RCA Ribulose bisphosphate carboxylase/oxygenase activase, chloroplastic in Oryza sativa

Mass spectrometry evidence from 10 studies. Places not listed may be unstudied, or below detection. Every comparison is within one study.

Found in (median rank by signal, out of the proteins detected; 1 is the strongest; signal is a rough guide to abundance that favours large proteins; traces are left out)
- seedling; #3 of 4200 (1 study)
- leaf (Oryza sativa with Magnaporthe oryzae); #4 of 2300 (1 study)
- leaf (Oryza sativa with Schizotetranychus oryzae); #3 of 510 (1 study)
- leaf; #12 of 6200 (7 studies, 2 to 1500)
- shoot; #100 of 4300 (1 study)
- shoot (Oryza sativa with Rhizoctonia solani); #110 of 4300 (1 study)
- anther; #550 of 1700 (1 study)
- seed; #3800 of 6000 (1 study)

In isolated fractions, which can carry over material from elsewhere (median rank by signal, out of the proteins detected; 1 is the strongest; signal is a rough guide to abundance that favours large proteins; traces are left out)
- shoot, extracellular vesicles; #300 of 3900 (1 study)
- shoot, extracellular vesicles (Oryza sativa with Rhizoctonia solani); #500 of 3300 (1 study)

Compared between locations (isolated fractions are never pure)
- seed vs leaf, in Oryza sativa: 50× lower (n=3)